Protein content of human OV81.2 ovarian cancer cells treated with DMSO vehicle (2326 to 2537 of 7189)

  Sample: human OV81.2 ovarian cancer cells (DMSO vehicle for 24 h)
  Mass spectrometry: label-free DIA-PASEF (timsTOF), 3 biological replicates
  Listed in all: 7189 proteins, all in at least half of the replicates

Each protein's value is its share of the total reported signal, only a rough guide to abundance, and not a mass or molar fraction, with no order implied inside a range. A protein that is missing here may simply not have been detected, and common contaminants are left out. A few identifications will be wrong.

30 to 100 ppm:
  ABCB7, Iron-sulfur clusters transporter ABCB7, mitochondrial
  ABHD14B, Putative protein-lysine deacylase ABHD14B
  ADISSP, Adipose-secreted signaling protein
  AKAP12, A-kinase anchor protein 12
  AMFR, E3 ubiquitin-protein ligase AMFR
  ANAPC7, Anaphase-promoting complex subunit 7
  AP1B1, AP-1 complex subunit beta-1
  APOL2, Apolipoprotein L2
  ARF6, ADP-ribosylation factor 6
  ARFGEF2, Brefeldin A-inhibited guanine nucleotide-exchange protein 2
  ARL6IP4, ADP-ribosylation factor-like protein 6-interacting protein 4
  ARMC6, Armadillo repeat-containing protein 6
  ASH1L, Histone-lysine N-methyltransferase ASH1L
  ATL2, Atlastin-2
  ATP6AP1, V-type proton ATPase subunit S1
  ATPAF1, ATP synthase mitochondrial F1 complex assembly factor 1
  AURKB, Aurora kinase B
  BCAS2, Pre-mRNA-splicing factor SPF27
  BICD1, Protein bicaudal D homolog 1
  BIRC6, Dual E2 ubiquitin-conjugating enzyme/E3 ubiquitin-protein ligase BIRC6
  BPHL, Serine hydrolase BPHL
  BTF3L4, Transcription factor BTF3 homolog 4
  C11orf98, Uncharacterized protein C11orf98
  CAPN2, Calpain-2 catalytic subunit
  CASP6, Caspase-6
  CAT, Catalase
  CD2BP2, CD2 antigen cytoplasmic tail-binding protein 2
  CDKN2AIPNL, CDKN2AIP N-terminal-like protein
  CLPB, Mitochondrial disaggregase
  COPS8, COP9 signalosome complex subunit 8
  CPSF1, Cleavage and polyadenylation specificity factor subunit 1
  CTNNA1, Catenin alpha-1
  CTSB, Cathepsin B
  CWC15, Spliceosome-associated protein CWC15 homolog
  CYP51A1, Lanosterol 14-alpha demethylase
  CZIB, CXXC motif containing zinc binding protein
  DBT, Lipoamide acyltransferase component of branched-chain alpha-keto acid dehydrogenase complex, mitochondrial
  DCTN3, Dynactin subunit 3
  DDX56, Probable ATP-dependent RNA helicase DDX56
  DHRS1, Dehydrogenase/reductase SDR family member 1
  DIS3, Exosome complex exonuclease RRP44
  DNAJA3, DnaJ homolog subfamily A member 3, mitochondrial
  DNAJC11, DnaJ homolog subfamily C member 11
  DNAJC13, DnaJ homolog subfamily C member 13
  DNAJC17, DnaJ homolog subfamily C member 17
  DOCK7, Dedicator of cytokinesis protein 7
  DPY30, Protein dpy-30 homolog
  EBNA1BP2, Probable rRNA-processing protein EBP2
  ECHDC1, Ethylmalonyl-CoA decarboxylase
  EHD1, EH domain-containing protein 1
  EHMT1, Histone-lysine N-methyltransferase EHMT1
  EIF2B2, Translation initiation factor eIF2B subunit beta
  EIF2B5, Translation initiation factor eIF2B subunit epsilon
  EIF2D, Eukaryotic translation initiation factor 2D
  EIF4A2, Eukaryotic initiation factor 4A-II
  EMC8, ER membrane protein complex subunit 8
  EPCAM, Epithelial cell adhesion molecule
  ETHE1, Persulfide dioxygenase ETHE1, mitochondrial
  EXOC2, Exocyst complex component 2
  EXOC7, Exocyst complex component 7
  EXOSC6, Exosome complex component MTR3
  FARSA, Phenylalanine--tRNA ligase alpha subunit
  FASTKD2, FAST kinase domain-containing protein 2, mitochondrial
  FIS1, Mitochondrial fission 1 protein
  FLAD1, FAD synthase
  FLOT2, Flotillin-2
  FLYWCH2, FLYWCH family member 2
  FXR2, RNA-binding protein FXR2
  FYCO1, FYVE and coiled-coil domain-containing protein 1
  GAA, Lysosomal alpha-glucosidase
  GALNT2, Polypeptide N-acetylgalactosaminyltransferase 2
  GATAD2A, Transcriptional repressor p66-alpha
  GATB, Glutamyl-tRNA(Gln) amidotransferase subunit B, mitochondrial
  GBF1, Golgi-specific brefeldin A-resistance guanine nucleotide exchange factor 1
  GEMIN6, Gem-associated protein 6
  GINS4, DNA replication complex GINS protein SLD5
  GK, Glycerol kinase
  GLG1, Golgi apparatus protein 1
  GNA13, Guanine nucleotide-binding protein subunit alpha-13
  GNG12, Guanine nucleotide-binding protein G(I)/G(S)/G(O) subunit gamma-12
  GNPDA1, Glucosamine-6-phosphate deaminase 1
  GNPNAT1, Glucosamine 6-phosphate N-acetyltransferase
  GORASP2, Golgi reassembly-stacking protein 2
  GRK2, Beta-adrenergic receptor kinase 1
  GSTM1, Glutathione S-transferase Mu 1
  GSTT2/GSTT2B, Glutathione S-transferase theta-2
  GTF2A1, Transcription initiation factor IIA subunit 1
  GTF2E1, General transcription factor IIE subunit 1
  GTF2F2, General transcription factor IIF subunit 2
  GTF3C1, General transcription factor 3C polypeptide 1
  GTF3C2, General transcription factor 3C polypeptide 2
  GTF3C4, General transcription factor 3C polypeptide 4
  H3C1, Histone H3.1
  HDAC4, Histone deacetylase 4
  HDHD5, Haloacid dehalogenase-like hydrolase domain-containing 5
  HEATR3, HEAT repeat-containing protein 3
  HINT2, Adenosine 5'-monophosphoramidase HINT2
  HSDL1, Inactive hydroxysteroid dehydrogenase-like protein 1
  HSPA6, Heat shock 70 kDa protein 6
  IGF2R, Cation-independent mannose-6-phosphate receptor
  JAK2, Tyrosine-protein kinase JAK2
  KCMF1, E3 ubiquitin-protein ligase KCMF1
  KDM6A, Lysine-specific demethylase 6A
  LARS2, Leucine--tRNA ligase, mitochondrial
  LAS1L, Ribosomal biogenesis protein LAS1L
  LPCAT1, Lysophosphatidylcholine acyltransferase 1
  LSG1, Large subunit GTPase 1 homolog
  MAP1LC3B2/MAP1LC3B, Microtubule-associated protein 1 light chain 3 beta 2
  MAP3K20, Mitogen-activated protein kinase kinase kinase 20
  MBNL1, Muscleblind-like protein 1
  METTL5, rRNA N(6)-adenosine-methyltransferase METTL5
  MFN2, Mitofusin-2
  MIX23, Protein MIX23
  MPST, 3-mercaptopyruvate sulfurtransferase
  MRPL15, Large ribosomal subunit protein uL15m
  MTCH1, Mitochondrial carrier homolog 1
  MYEF2, Myelin expression factor 2
  MYL3, Myosin light chain 3
  NAB2, NGFI-A-binding protein 2
  NCAPG2, Condensin-2 complex subunit G2
  NCDN, Neurochondrin
  NDUFB1, NADH dehydrogenase [ubiquinone] 1 beta subcomplex subunit 1
  NFIC, Nuclear factor 1 C-type
  NIBAN1, Protein Niban 1
  NOL10, Nucleolar protein 10
  NOM1, Nucleolar MIF4G domain-containing protein 1
  NPR1, Atrial natriuretic peptide receptor 1
  NSMCE3, Non-structural maintenance of chromosomes element 3 homolog
  NUDT1, Oxidized purine nucleoside triphosphate hydrolase
  NUDT16L1, Tudor-interacting repair regulator protein
  NUDT19, Acyl-coenzyme A diphosphatase NUDT19
  NUP88, Nuclear pore complex protein Nup88
  OTUD6B, Deubiquitinase OTUD6B
  OTULIN, Ubiquitin thioesterase otulin
  P4HA2, Prolyl 4-hydroxylase subunit alpha-2
  PARD6B, Partitioning defective 6 homolog beta
  PARP2, Poly [ADP-ribose] polymerase 2
  PARP4, Protein mono-ADP-ribosyltransferase PARP4
  PFDN6, Prefoldin subunit 6
  PHF6, PHD finger protein 6
  POLR3C, DNA-directed RNA polymerase III subunit RPC3
  PON2, Serum paraoxonase/arylesterase 2
  PPIL3, Peptidyl-prolyl cis-trans isomerase-like 3
  PPP1R10, Serine/threonine-protein phosphatase 1 regulatory subunit 10
  PPP6R3, Serine/threonine-protein phosphatase 6 regulatory subunit 3
  PREPL, Prolyl endopeptidase-like
  PTPN2, Tyrosine-protein phosphatase non-receptor type 2
  PTRH2, Peptidyl-tRNA hydrolase 2, mitochondrial
  QTRT2, Queuine tRNA-ribosyltransferase accessory subunit 2
  RAB32, Ras-related protein Rab-32
  RACGAP1, Rac GTPase-activating protein 1
  RFC2, Replication factor C subunit 2
  RFC3, Replication factor C subunit 3
  RFK, Riboflavin kinase
  RGS10, Regulator of G-protein signaling 10
  RIOK2, Serine/threonine-protein kinase RIO2
  RLIG1, RNA ligase 1
  RNF114, E3 ubiquitin-protein ligase RNF114
  RNPS1, RNA-binding protein with serine-rich domain 1
  RPP40, Ribonuclease P protein subunit p40
  RPS6KB1, Ribosomal protein S6 kinase beta-1
  SAP30BP, SAP30-binding protein
  SBNO1, Protein strawberry notch homolog 1
  SEC61G, Protein transport protein Sec61 subunit gamma
  SF3B6, Splicing factor 3B subunit 6
  SHCBP1, SHC SH2 domain-binding protein 1
  SIGMAR1, Sigma non-opioid intracellular receptor 1
  SLC25A12, Electrogenic aspartate/glutamate antiporter SLC25A12, mitochondrial
  SLC4A1AP, Kanadaptin
  SLC4A7, Sodium bicarbonate cotransporter 3
  SLK, STE20-like serine/threonine-protein kinase
  SNAP23, Synaptosomal-associated protein 23
  SNX4, Sorting nexin-4
  SNX5, Sorting nexin-5
  SREK1, Splicing regulatory glutamine/lysine-rich protein 1
  ST3GAL1, CMP-N-acetylneuraminate-beta-galactosamide-alpha-2,3-sialyltransferase 1
  STAM, Signal transducing adapter molecule 1
  STAT6, Signal transducer and activator of transcription 6
  STAU1, Double-stranded RNA-binding protein Staufen homolog 1
  STX12, Syntaxin-12
  SWAP70, Switch-associated protein 70
  TAF6, Transcription initiation factor TFIID subunit 6
  TARS2, Threonine--tRNA ligase, mitochondrial
  TFG, Protein TFG
  THG1L, Probable tRNA(His) guanylyltransferase
  TIMM13, Mitochondrial import inner membrane translocase subunit Tim13
  TMA7, Translation machinery-associated protein 7
  TMED3, Transmembrane emp24 domain-containing protein 3
  TMEM70, Transmembrane protein 70, mitochondrial
  TOX4, TOX high mobility group box family member 4
  TP53I3, Quinone oxidoreductase PIG3
  TPM1, Tropomyosin alpha-1 chain
  TRABD, TraB domain-containing protein
  TRIM33, E3 ubiquitin-protein ligase TRIM33
  TTF2, Transcription termination factor 2
  TUBB8, Tubulin beta-8 chain
  TUSC3, Dolichyl-diphosphooligosaccharide--protein glycosyltransferase subunit TUSC3
  UBXN4, UBX domain-containing protein 4
  UQCR11, Cytochrome b-c1 complex subunit 10
  UTP6, U3 small nucleolar RNA-associated protein 6 homolog
  VAMP7, Vesicle-associated membrane protein 7
  VIRMA, Protein virilizer homolog
  WARS2, Tryptophan--tRNA ligase, mitochondrial
  WASHC4, WASH complex subunit 4
  WDR26, WD repeat-containing protein 26
  WDR55, WD repeat-containing protein 55
  YAP1, Transcriptional coactivator YAP1
  YIF1A, Protein YIF1A
  ZFR, Zinc finger RNA-binding protein
  ZNF622, Cytoplasmic 60S subunit biogenesis factor ZNF622
  ZNF629, Zinc finger protein 629
  ZRANB2, Zinc finger Ran-binding domain-containing protein 2